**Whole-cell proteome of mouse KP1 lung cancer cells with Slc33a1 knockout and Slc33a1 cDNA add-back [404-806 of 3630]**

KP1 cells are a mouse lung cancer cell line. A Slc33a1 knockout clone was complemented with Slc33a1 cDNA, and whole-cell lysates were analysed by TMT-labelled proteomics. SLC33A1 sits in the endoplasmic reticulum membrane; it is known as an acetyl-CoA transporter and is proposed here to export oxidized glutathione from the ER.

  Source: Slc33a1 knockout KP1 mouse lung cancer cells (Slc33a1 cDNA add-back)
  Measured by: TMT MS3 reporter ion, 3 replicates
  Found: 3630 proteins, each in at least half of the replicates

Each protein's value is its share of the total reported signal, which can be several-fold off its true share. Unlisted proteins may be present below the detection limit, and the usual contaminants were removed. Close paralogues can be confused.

DNA repair nuclease/redox regulator APEX1 (Apex1): 600 ppm; 17beta-hydroxysteroid dehydrogenase type 10/short chain L-3-hydroxyacyl-CoA dehydrogenase (Hsd17b10): 600 ppm; Electrogenic aspartate/glutamate antiporter SLC25A13, mitochondrial (Slc25a13): 600 ppm; Structural maintenance of chromosomes protein 2 (Smc2): 600 ppm; Nuclear pore complex protein Nup214 (Nup214): 600 ppm; DNA repair protein RAD50 (Rad50): 600 ppm; Coatomer subunit beta (Copb1): 600 ppm; Glycerol-3-phosphate dehydrogenase (Gpd2): 600 ppm; NADH-ubiquinone oxidoreductase 75 kDa subunit, mitochondrial (Ndufs1): 600 ppm; Heat shock protein 75 kDa, mitochondrial (Trap1): 590 ppm; Neurolysin, mitochondrial (Nln): 590 ppm; Protein SET (Set): 590 ppm; 26S proteasome regulatory subunit 10B (Psmc6): 590 ppm; UDP-N-acetylglucosamine--peptide N-acetylglucosaminyltransferase 110 kDa subunit (Ogt): 590 ppm; Glycylpeptide N-tetradecanoyltransferase 1 (Nmt1): 590 ppm; Eukaryotic translation initiation factor 3 subunit J-B (Eif3j2): 590 ppm; Electron transfer flavoprotein subunit alpha, mitochondrial (Etfa): 590 ppm; FAT atypical cadherin 1 (Fat1): 590 ppm; Electron transfer flavoprotein-ubiquinone oxidoreductase, mitochondrial (Etfdh): 590 ppm; 14-3-3 protein beta/alpha (Ywhab): 580 ppm; Coatomer subunit gamma-1 (Copg1): 580 ppm; Metal transporter CNNM4 (Cnnm4): 580 ppm; ATP-dependent RNA helicase DDX42 (Ddx42): 580 ppm; CD44 antigen (Cd44): 580 ppm; Exosome RNA helicase MTR4 (Mtrex): 580 ppm; T-complex protein 1 subunit eta (Cct7): 580 ppm; Large ribosomal subunit protein uL22 (Rpl17): 580 ppm; DNA replication licensing factor MCM4 (Mcm4): 580 ppm; Eukaryotic translation initiation factor 3 subunit E (Eif3e): 580 ppm.
Fatty acyl-CoA reductase 1 (Far1): 580 ppm; Nucleolar protein 56 (Nop56): 570 ppm; ER membrane protein complex subunit 1 (Emc1): 570 ppm; AP-2 complex subunit beta (Ap2b1): 570 ppm; Phosphoenolpyruvate carboxykinase (GTP) (Pck2): 570 ppm; Enoyl-CoA delta isomerase 1, mitochondrial (Eci1): 570 ppm; OTU domain-containing protein 4 (Otud4): 570 ppm; Ras-related protein Rab-18 (Rab18): 570 ppm; DNA replication licensing factor MCM6 (Mcm6): 570 ppm; Actin-related protein 2/3 complex subunit 2 (Arpc2): 570 ppm; Osteopontin (Spp1): 570 ppm; FACT complex subunit (Supt16): 560 ppm; BOS complex subunit NOMO1 (Nomo1): 560 ppm; WD repeat-containing protein 1 (Wdr1): 560 ppm; Long-chain-fatty-acid--CoA ligase 4 (Acsl4): 560 ppm; Microtubule-actin cross-linking factor 1 (Macf1): 560 ppm; Coatomer subunit delta (Arcn1): 560 ppm; Serine/arginine-rich splicing factor 1 (Srsf1): 560 ppm; Sec1 family domain-containing protein 1 (Scfd1): 560 ppm; Zinc finger CCCH domain-containing protein 18 (Zc3h18): 560 ppm; TAF15 RNA polymerase II, TATA box binding protein (TBP)-associated factor (Taf15): 560 ppm; Amine oxidase [flavin-containing] A (Maoa): 560 ppm; 26S proteasome non-ATPase regulatory subunit 11 (Psmd11): 560 ppm; KH domain-containing, RNA-binding, signal transduction-associated protein 1 (Khdrbs1): 560 ppm; DNA mismatch repair protein Msh6 (Msh6): 560 ppm; Large ribosomal subunit protein P1 (Rplp1): 560 ppm; Ras-related protein Rab-34 (Rab34): 560 ppm; Phosphoglycerate kinase 1 (Pgk1): 560 ppm; Rho-related GTP-binding protein RhoC (Rhoc): 560 ppm.
Cytoplasmic FMR1-interacting protein 1 (Cyfip1): 550 ppm; C-1-tetrahydrofolate synthase, cytoplasmic (Mthfd1): 550 ppm; Aspartate--tRNA ligase, cytoplasmic (Dars1): 550 ppm; Myristoylated alanine-rich C-kinase substrate (Marcks): 550 ppm; RNA-splicing ligase RtcB homolog (Rtcb): 550 ppm; Caveolae-associated protein 2 (Cavin2): 550 ppm; Small ribosomal subunit protein uS17 (Rps11): 550 ppm; Small ribosomal subunit protein uS2 (Rpsa): 550 ppm; NADH-cytochrome b5 reductase 3 (Cyb5r3): 550 ppm; Cytosol aminopeptidase (Lap3): 540 ppm; Extended synaptotagmin-2 (Esyt2): 540 ppm; Eukaryotic translation initiation factor 2A (Eif2a): 540 ppm; DnaJ homolog subfamily B member 11 (Dnajb11): 540 ppm; Glycine amidinotransferase, mitochondrial (Gatm): 540 ppm; Transport and Golgi organization protein 1 homolog (Mia3): 540 ppm; Sorbin and SH3 domain-containing protein 2 (Sorbs2): 540 ppm; Symplekin (Sympk): 540 ppm; Proteasome subunit alpha type-7 (Psma7): 540 ppm; Electron transfer flavoprotein subunit beta (Etfb): 540 ppm; Hexokinase-1 (Hk1): 540 ppm; 2-amino-3-ketobutyrate coenzyme A ligase, mitochondrial (Gcat): 540 ppm; Heterogeneous nuclear ribonucleoprotein D0 (Hnrnpd): 540 ppm; Sister chromatid cohesion protein PDS5 homolog B (Pds5b): 530 ppm; EH domain-containing protein 1 (Ehd1): 530 ppm; Probable 28S rRNA (cytosine-C(5))-methyltransferase (Nop2): 530 ppm; ADP-ribosylation factor 5 (Arf5): 530 ppm; E3 ubiquitin-protein ligase NEDD4 (Nedd4): 530 ppm; Plexin-B2 (Plxnb2): 530 ppm; Large ribosomal subunit protein eL32 (Rpl32): 530 ppm.
Fascin (Fscn1): 530 ppm; Cofilin-1 (Cfl1): 530 ppm; Ataxin-2-like protein (Atxn2l): 520 ppm; T-complex protein 1 subunit epsilon (Cct5): 520 ppm; Protein-tyrosine-phosphatase (Ptprk): 520 ppm; Eukaryotic translation initiation factor 2 subunit 1 (Eif2s1): 520 ppm; Procollagen galactosyltransferase 1 (Colgalt1): 520 ppm; Medium-chain acyl-CoA ligase ACSF2, mitochondrial (Acsf2): 520 ppm; Splicing factor 3A subunit 1 (Sf3a1): 520 ppm; AP-2 complex subunit mu (Ap2m1): 510 ppm; Small ribosomal subunit protein eS24 (Rps24): 510 ppm; Peptidyl-prolyl cis-trans isomerase D (Ppid): 510 ppm; Helix-destabilizing protein (Hnrnpa1): 510 ppm; NADH dehydrogenase [ubiquinone] flavoprotein 1, mitochondrial (Ndufv1): 510 ppm; Large ribosomal subunit protein eL38 (Rpl38): 510 ppm; Small ribosomal subunit protein uS7 (Rps5): 510 ppm; Elongation factor 1-delta (Eef1d): 510 ppm; Serpin H1 (Serpinh1): 510 ppm; Pre-mRNA-processing factor 6 (Prpf6): 510 ppm; Death-inducer obliterator 1 (Dido1): 510 ppm; B-cell receptor-associated protein 31 (Bcap31): 510 ppm; Ras-related protein Rab-6A (Rab6a): 510 ppm; Gpsn2 protein (Tecr): 500 ppm; 14-3-3 protein gamma (Ywhag): 500 ppm; Ornithine aminotransferase, mitochondrial (Oat): 500 ppm; Nuclear pore complex protein Nup93 (Nup93): 500 ppm; Vacuolar protein sorting-associated protein 35 (Vps35): 500 ppm; UV excision repair protein RAD23 homolog B (Rad23b): 500 ppm; Protein PRRC2A (Prrc2a): 500 ppm.
GMP synthase [glutamine-hydrolyzing] (Gmps): 490 ppm; CDGSH iron-sulfur domain-containing protein 2 (Cisd2): 490 ppm; DnaJ homolog subfamily A member 1 (Dnaja1): 490 ppm; Threonine--tRNA ligase, mitochondrial (Tars2): 490 ppm; Ras GTPase-activating protein-binding protein 1 (G3bp1): 490 ppm; Putative lipid scramblase CLPTM1 (Clptm1): 490 ppm; Septin-7 (Septin7): 490 ppm; RNA-binding protein EWS (Ewsr1): 490 ppm; MARCKS-related protein (Marcksl1): 490 ppm; Dynamin-like GTPase OPA1, mitochondrial (Opa1): 480 ppm; Small ribosomal subunit protein mS31 (Mrps31): 480 ppm; Eukaryotic translation initiation factor 3 subunit H (Eif3h): 480 ppm; 182 kDa tankyrase-1-binding protein (Tnks1bp1): 480 ppm; Pyridoxal-dependent decarboxylase domain-containing protein 1 (Pdxdc1): 480 ppm; GTP:AMP phosphotransferase AK3, mitochondrial (Ak3): 480 ppm; Aminoacyl tRNA synthase complex-interacting multifunctional protein 1 (Aimp1): 480 ppm; Dolichyl-diphosphooligosaccharide--protein glycosyltransferase subunit STT3A (Stt3a): 480 ppm; Destrin (Dstn): 480 ppm; Kinesin-1 heavy chain (Kif5b): 480 ppm; Signal recognition particle subunit SRP72 (Srp72): 480 ppm; Polyadenylate-binding protein (Pabpc4): 480 ppm; Mitochondrial import receptor subunit TOM70 (Tomm70): 470 ppm; Carnitine O-palmitoyltransferase 2, mitochondrial (Cpt2): 470 ppm; Acyl-CoA 6-desaturase (Fads2): 470 ppm; 26S proteasome regulatory subunit 6A (Psmc3): 470 ppm; Transgelin-2 (Tagln2): 470 ppm; Peptidyl-prolyl cis-trans isomerase FKBP8 (Fkbp8): 470 ppm; Mannose-P-dolichol utilization defect 1 protein (Mpdu1): 470 ppm; Tight junction protein ZO-1 (Tjp1): 470 ppm.
Double-strand break repair protein MRE11 (Mre11): 470 ppm; ATP synthase F(0) complex subunit g, mitochondrial (Atp5mg): 470 ppm; Serine-threonine kinase receptor-associated protein (Strap): 470 ppm; THO complex subunit 4 (Alyref): 470 ppm; Mitochondrial Rho GTPase 1 (Rhot1): 470 ppm; Insulin-degrading enzyme (Ide): 470 ppm; NADH dehydrogenase [ubiquinone] 1 beta subcomplex subunit 11, mitochondrial (Ndufb11): 470 ppm; Phosphoglycerate mutase 1 (Pgam1): 470 ppm; Thioredoxin domain-containing protein 5 (Txndc5): 460 ppm; ATP-dependent zinc metalloprotease YME1L1 (Yme1l1): 460 ppm; Arginine--tRNA ligase, cytoplasmic (Rars1): 460 ppm; Calcium/calmodulin-dependent protein kinase (Camk2d): 460 ppm; AP-2 complex subunit alpha-2 (Ap2a2): 460 ppm; ATP-dependent RNA helicase DDX18 (Ddx18): 460 ppm; Heat shock 70 kDa protein 4L (Hspa4l): 460 ppm; Peptidyl-prolyl cis-trans isomerase FKBP9 (Fkbp9): 460 ppm; Endoplasmic reticulum resident protein 29 (Erp29): 460 ppm; Nuclear pore complex protein Nup107 (Nup107): 460 ppm; 40S ribosomal protein S18 (Rps18-ps5): 460 ppm; Transmembrane protein 214 (Tmem214): 460 ppm; Stomatin-like protein 2, mitochondrial (Stoml2): 460 ppm; RNA transcription, translation and transport factor protein (RTRAF): 460 ppm; Ubiquitin-associated protein 2-like (Ubap2l): 460 ppm; Amino acid transporter heavy chain SLC3A2 (Slc3a2): 460 ppm; Cytochrome c, somatic (Cycs): 460 ppm; NSFL1 cofactor p47 (Nsfl1c): 450 ppm; Eukaryotic translation initiation factor 3 subunit G (Eif3g): 450 ppm; NADH dehydrogenase [ubiquinone] 1 subunit C2 (Ndufc2): 450 ppm; Long-chain-fatty-acid--CoA ligase 5 (Acsl5): 450 ppm.
Coronin-1B (Coro1b): 450 ppm; Nuclear migration protein nudC (Nudc): 450 ppm; Polyribonucleotide nucleotidyltransferase 1, mitochondrial (Pnpt1): 450 ppm; WD repeat-containing protein 82 (Wdr82): 450 ppm; Triosephosphate isomerase (Tpi1): 450 ppm; GTPase NRas (Nras): 450 ppm; RNA cytosine C(5)-methyltransferase NSUN2 (Nsun2): 450 ppm; Insulin-like growth factor-binding protein 7 (Igfbp7): 450 ppm; Aspartyl/asparaginyl beta-hydroxylase (Asph): 450 ppm; 26S proteasome regulatory subunit 6B (Psmc4): 450 ppm; Vesicle-associated membrane protein, associated protein B and C (Vapb): 450 ppm; La-related protein 7 (Larp7): 440 ppm; 14-3-3 protein eta (Ywhah): 440 ppm; PDZ and LIM domain protein 1 (Pdlim1): 440 ppm; Spliceosome RNA helicase Ddx39b (Ddx39b): 440 ppm; Large ribosomal subunit protein uL2 (Rpl8): 440 ppm; Cytochrome c oxidase subunit 5A, mitochondrial (Cox5a): 440 ppm; Cell adhesion molecule 1 (Cadm1): 440 ppm; Basigin (Bsg): 440 ppm; V-type proton ATPase catalytic subunit A (Atp6v1a): 440 ppm; Lymphocyte antigen 75 (Ly75): 440 ppm; Microtubule-associated protein RP/EB family member 1 (Mapre1): 430 ppm; Small ribosomal subunit protein uS5m (Mrps5): 430 ppm; Vesicle-fusing ATPase (Nsf): 430 ppm; Mitochondrial adenyl nucleotide antiporter SLC25A24 (Slc25a24): 430 ppm; Transportin-1 (Tnpo1): 430 ppm; Guanine nucleotide-binding protein G(i) subunit alpha-2 (Gnai2): 430 ppm; Ogdhl protein (Ogdhl): 430 ppm; Putative RNA-binding protein Luc7-like 2 (Luc7l2): 430 ppm.
Profilin-1 (Pfn1): 430 ppm; Cytochrome b-c1 complex subunit 2, mitochondrial (Uqcrc2): 430 ppm; RNA-binding protein FXR1 (Fxr1): 430 ppm; Annexin A3 (Anxa3): 430 ppm; Cell cycle and apoptosis regulator protein 2 (Ccar2): 430 ppm; Alpha-aminoadipic semialdehyde dehydrogenase (Aldh7a1): 430 ppm; Poly(U)-binding-splicing factor PUF60 (Puf60): 430 ppm; Cytochrome b-c1 complex subunit 6, mitochondrial (Uqcrh): 430 ppm; Src substrate cortactin (Cttn): 430 ppm; Beta-enolase (Eno3): 430 ppm; ATPase family AAA domain-containing protein 3A (Atad3a): 430 ppm; Calcium uniporter protein, mitochondrial (Mcu): 430 ppm; Probable ATP-dependent RNA helicase DDX6 (Ddx6): 430 ppm; Periplakin (Ppl): 430 ppm; Erlin-2 (Erlin2): 420 ppm; Small ribosomal subunit protein eS26 (Rps26): 420 ppm; Constitutive coactivator of PPAR-gamma-like protein 1 (FAM120A): 420 ppm; Endoplasmic reticulum junction formation protein lunapark (Lnpk): 420 ppm; Tropomodulin-3 (Tmod3): 420 ppm; Protein flightless-1 homolog (Flii): 420 ppm; Fatty acid CoA ligase Acsl3 (Acsl3): 420 ppm; Cytochrome b-c1 complex subunit 1, mitochondrial (Uqcrc1): 420 ppm; Eukaryotic translation initiation factor 4B (Eif4b): 420 ppm; Protein arginine methyltransferase NDUFAF7, mitochondrial (Ndufaf7): 420 ppm; Insulin-like growth factor 2 mRNA-binding protein 2 (Igf2bp2): 420 ppm; Alkylglycerone-phosphate synthase (Agps): 420 ppm; ATP-binding cassette sub-family E member 1 (Abce1): 420 ppm; 28 kDa heat- and acid-stable phosphoprotein (Pdap1): 410 ppm; Large ribosomal subunit protein eL18 (Rpl18): 410 ppm.
Processing of 1, ribonuclease P/MRP family, (S. cerevisiae) (Pop1): 410 ppm; Hsp90 co-chaperone Cdc37 (Cdc37): 410 ppm; Predicted gene 7324 (Gm7324): 410 ppm; CCR4-NOT transcription complex subunit 1 (Cnot1): 410 ppm; Guanine nucleotide-binding protein G(I)/G(S)/G(T) subunit beta-1 (Gnb1): 410 ppm; E3 ubiquitin-protein ligase UBR5 (Ubr5): 410 ppm; Tyrosine-protein kinase receptor UFO (Axl): 410 ppm; NADH dehydrogenase [ubiquinone] 1 alpha subcomplex subunit 13 (Ndufa13): 410 ppm; Unconventional myosin-Ic (Myo1c): 410 ppm; Protein DEK (Dek): 410 ppm; Signal recognition particle subunit SRP68 (Srp68): 400 ppm; Mitochondrial fission 1 protein (Fis1): 400 ppm; Multifunctional procollagen lysine hydroxylase and glycosyltransferase LH3 (Plod3): 400 ppm; Ras-related C3 botulinum toxin substrate 1 (Rac1): 400 ppm; Peptidyl-prolyl cis-trans isomerase FKBP4 (Fkbp4): 400 ppm; Tubulin alpha chain (Tuba4a): 400 ppm; ATP-dependent clpX-like chaperone, mitochondrial (Clpx): 400 ppm; Large ribosomal subunit protein eL22 (Rpl22): 400 ppm; Cytochrome c oxidase polypeptide Vb (Cox5b-ps): 400 ppm; Adenylyl cyclase-associated protein 1 (Cap1): 400 ppm; Transketolase (Tkt): 400 ppm; Integrin alpha-6 (Itga6): 400 ppm; Poly(rC)-binding protein 2 (Pcbp2): 390 ppm; Rho-related GTP-binding protein RhoB (Rhob): 390 ppm; Annexin A4 (Anxa4): 390 ppm; Chromosome alignment-maintaining phosphoprotein 1 (Champ1): 390 ppm; Ankycorbin (Rai14): 390 ppm; Drebrin (Dbn1): 390 ppm; Prostaglandin G/H synthase 2 (Ptgs2): 390 ppm.
Cytochrome b-c1 complex subunit Rieske, mitochondrial (Uqcrfs1): 390 ppm; Set1/Ash2 histone methyltransferase complex subunit ASH2 (Ash2l): 390 ppm; Cordon-bleu protein-like 1 (Cobll1): 390 ppm; Hippocalcin-like protein 1 (Hpcal1): 390 ppm; Large ribosomal subunit protein mL41 (Mrpl41): 390 ppm; Nucleolar transcription factor 1 (Ubtf): 390 ppm; ER membrane protein complex subunit 8 (Emc8): 390 ppm; Tubulin beta-4B chain (Tubb4b): 390 ppm; Serine/threonine-protein phosphatase PP1-alpha catalytic subunit (Ppp1ca): 390 ppm; Nucleobindin-1 (Nucb1): 390 ppm; FACT complex subunit SSRP1 (Ssrp1): 390 ppm; Signal recognition particle receptor subunit beta (Srprb): 390 ppm; SRSF protein kinase 1 (Srpk1): 390 ppm; Large ribosomal subunit protein eL15 (Rpl15): 380 ppm; Bifunctional methylenetetrahydrofolate dehydrogenase/cyclohydrolase, mitochondrial (Mthfd2): 380 ppm; WASH complex subunit 2 (Washc2): 380 ppm; U4/U6 small nuclear ribonucleoprotein Prp3 (Prpf3): 380 ppm; Vesicle-associated membrane protein-associated protein A (Vapa): 380 ppm; Vesicle-trafficking protein SEC22b (Sec22b): 380 ppm; Cullin-associated NEDD8-dissociated protein 1 (Cand1): 380 ppm; Erbin (Erbin): 380 ppm; Fragile X messenger ribonucleoprotein 1 (Fmr1): 380 ppm; Pre-mRNA-processing factor 40 homolog A (Prpf40a): 380 ppm; Spliceosome associated factor 3, U4/U6 recycling protein (Sart3): 380 ppm; Protein RCC2 (Rcc2): 380 ppm; mRNA cap guanine-N(7) methyltransferase (Rnmt): 380 ppm; Large ribosomal subunit protein bL20m (Mrpl20): 380 ppm; Splicing factor U2AF 65 kDa subunit (U2af2): 380 ppm; Wolframin (Wfs1): 380 ppm.
Large ribosomal subunit protein mL49 (Mrpl49): 380 ppm; Protein S100-A10 (S100a10): 370 ppm; NADH dehydrogenase [ubiquinone] flavoprotein 2, mitochondrial (Ndufv2): 370 ppm; Hepatoma-derived growth factor-related protein 2 (Hdgfl2): 370 ppm; DnaJ homolog subfamily A member 2 (Dnaja2): 370 ppm; Phenylalanine--tRNA ligase alpha subunit (Farsa): 370 ppm; Complex I assembly factor ACAD9, mitochondrial (Acad9): 370 ppm; Golgi resident protein GCP60 (Acbd3): 370 ppm; Lysophosphatidic acid phosphatase type 6 (Acp6): 370 ppm; Cleavage and polyadenylation specificity factor subunit 6 (Cpsf6): 370 ppm; F-actin-capping protein subunit beta (Capzb): 370 ppm; DnaJ heat shock protein family (Hsp40) member C13 (Dnajc13): 370 ppm; Torsin-1A-interacting protein 1 (Tor1aip1): 360 ppm; Dynein light chain 1, cytoplasmic (Dynll1): 360 ppm; Endoplasmic reticulum resident protein 44 (Erp44): 360 ppm; Ras GTPase-activating protein-binding protein 2 (G3bp2): 360 ppm; Replication factor C subunit 1 (Rfc1): 360 ppm; Chromosome-associated kinesin KIF4 (Kif4): 360 ppm; Hydroxyacyl-coenzyme A dehydrogenase, mitochondrial (Hadh): 360 ppm; Heterogeneous nuclear ribonucleoprotein L-like (Hnrnpll): 360 ppm; N-alpha-acetyltransferase 50 (Naa50): 360 ppm; NADH dehydrogenase [ubiquinone] 1 alpha subcomplex subunit 5 (Ndufa5): 360 ppm; Phospholipase A-2-activating protein (Plaa): 360 ppm; YLP motif-containing protein 1 (Ylpm1): 360 ppm; Developmentally-regulated GTP-binding protein 1 (Drg1): 360 ppm; Nck-associated protein 1 (Nckap1): 360 ppm; Splicing factor 3A subunit 3 (Sf3a3): 360 ppm; Eukaryotic peptide chain release factor subunit 1 (Etf1): 360 ppm; Latent-transforming growth factor beta-binding protein 1 (Ltbp1): 360 ppm.
Far upstream element (FUSE)-binding protein 3 (Fubp3): 360 ppm; Prolyl endopeptidase (Prep): 360 ppm; Dolichol-phosphate mannosyltransferase subunit 1 (Dpm1): 360 ppm; Peptidyl-prolyl cis-trans isomerase FKBP7 (Fkbp7): 360 ppm; Bifunctional phosphoribosylaminoimidazole carboxylase/phosphoribosylaminoimidazole succinocarboxamide synthetase (Paics): 360 ppm; Guanine nucleotide exchange factor H1 (Arhgef2): 360 ppm; Mitochondrial import receptor subunit TOM40 homolog (Tomm40): 360 ppm; Trifunctional purine biosynthetic protein adenosine-3 (Gart): 360 ppm; Methionine--tRNA ligase, cytoplasmic (Mars1): 360 ppm; Peroxisomal carnitine O-octanoyltransferase (Crot): 360 ppm; Metastasis-associated protein MTA2 (Mta2): 360 ppm; Cell division cycle 5-like protein (Cdc5l): 360 ppm; Mitochondrial import inner membrane translocase subunit TIM44 (Timm44): 360 ppm; Ubiquitin carboxyl-terminal hydrolase 7 (Usp7): 360 ppm; Replication factor C subunit 5 (Rfc5): 360 ppm; Dihydrolipoyllysine-residue acetyltransferase component of pyruvate dehydrogenase complex, mitochondrial (Dlat): 360 ppm; Na(+)/H(+) exchange regulatory cofactor NHE-RF1 (Nherf1): 360 ppm; Ankyrin repeat and LEM domain-containing protein 2 (Ankle2): 360 ppm; Ribosomal biogenesis protein LAS1L (Las1l): 360 ppm; Small nuclear ribonucleoprotein Sm D2 (Snrpd2): 360 ppm; Hepatoma-derived growth factor (Hdgf): 350 ppm; Peroxiredoxin-like 2A (Prxl2a): 350 ppm; LIM and SH3 domain protein 1 (Lasp1): 350 ppm; Probable ATP-dependent RNA helicase DDX47 (Ddx47): 350 ppm; U4/U6.U5 tri-snRNP-associated protein 1 (Sart1): 350 ppm; Cytochrome b-c1 complex subunit 7 (Uqcrb): 350 ppm; Nascent polypeptide-associated complex subunit alpha, muscle-specific form (Naca): 350 ppm; Parafibromin (Cdc73): 350 ppm; Disks large homolog 1 (Dlg1): 350 ppm.
Eukaryotic translation initiation factor 3 subunit M (Eif3m): 350 ppm; Actin-related protein 3 (Actr3): 350 ppm; DNA mismatch repair protein Msh2 (Msh2): 350 ppm; N-alpha-acetyltransferase 15, NatA auxiliary subunit (Naa15): 350 ppm; Galectin-3 (Lgals3): 350 ppm; Serine/arginine-rich splicing factor 6 (Srsf6): 350 ppm; Nuclear RNA export factor 1 (Nxf1): 350 ppm; Progranulin (Grn): 350 ppm; Aladin (Aaas): 350 ppm; Sphingosine-1-phosphate lyase 1 (Sgpl1): 350 ppm; Ras-related protein Rab-5C (Rab5c): 350 ppm; Mitochondrial proton/calcium exchanger protein (Letm1): 350 ppm; Monocarboxylate transporter 1 (Slc16a1): 350 ppm; Calmodulin-2 (Calm2): 340 ppm; ESF1 homolog (Esf1): 340 ppm; Translocon-associated protein subunit alpha (Ssr1): 340 ppm; Sorting nexin-27 (Snx27): 340 ppm; 3-hydroxyisobutyryl-CoA hydrolase, mitochondrial (Hibch): 340 ppm; Protein PALS2 (Pals2): 340 ppm; Translocation protein SEC62 (Sec62): 340 ppm; Nap1l4 protein (Nap1l4): 340 ppm; Calcyclin-binding protein (Cacybp): 340 ppm; Nuclear factor 1 (Nfic): 340 ppm; Mitochondrial inner membrane m-AAA protease component AFG3L1 (Afg3l1): 340 ppm; High mobility group protein HMG-I/HMG-Y (Hmga1): 340 ppm; Cell division cycle and apoptosis regulator protein 1 (Ccar1): 340 ppm; Large ribosomal subunit protein eL29 (Rpl29): 340 ppm; ATP-dependent Clp protease proteolytic subunit, mitochondrial (Clpp): 340 ppm; NADH dehydrogenase [ubiquinone] iron-sulfur protein 8, mitochondrial (Ndufs8): 340 ppm.
Inorganic pyrophosphatase (Ppa1): 340 ppm; NADH dehydrogenase [ubiquinone] 1 beta subcomplex subunit 5, mitochondrial (Ndufb5): 340 ppm; BAR/IMD domain-containing adapter protein 2-like 1 (Baiap2l1): 340 ppm; Dihydropyrimidinase-related protein 2 (Dpysl2): 340 ppm; Armadillo repeat-containing protein 10 (Armc10): 330 ppm; Cullin-4B (Cul4b): 330 ppm; Glycine--tRNA ligase (Gars1): 330 ppm; 28S ribosomal protein S29, mitochondrial (Dap3): 330 ppm; Splicing regulatory glutamine/lysine-rich protein 1 (Srek1): 330 ppm; Bifunctional purine biosynthesis protein ATIC (Atic): 330 ppm; Mannosyl-oligosaccharide glucosidase (Mogs): 330 ppm; RNA helicase (Mov10): 330 ppm; Volume-regulated anion channel subunit LRRC8C (Lrrc8c): 330 ppm; Serine and arginine-rich-splicing factor 11 (Srsf11): 330 ppm; Succinate dehydrogenase [ubiquinone] iron-sulfur subunit, mitochondrial (Sdhb): 330 ppm; Endoplasmic reticulum-Golgi intermediate compartment protein 1 (Ergic1): 330 ppm; Nucleolar and coiled-body phosphoprotein 1 (Nolc1): 330 ppm; Structural maintenance of chromosomes protein 4 (Smc4): 330 ppm; Ras-related protein Rab-2A (Rab2a): 330 ppm; PAT complex subunit CCDC47 (Ccdc47): 330 ppm; Cation-independent mannose-6-phosphate receptor (Igf2r): 330 ppm; Leucine zipper protein 1 (Luzp1): 330 ppm; Protein FAM98B (Fam98b): 330 ppm; MICOS complex subunit Mic19 (Chchd3): 330 ppm; Alanine--tRNA ligase, cytoplasmic (Aars1): 330 ppm; Ras-related protein Rab-21 (Rab21): 330 ppm.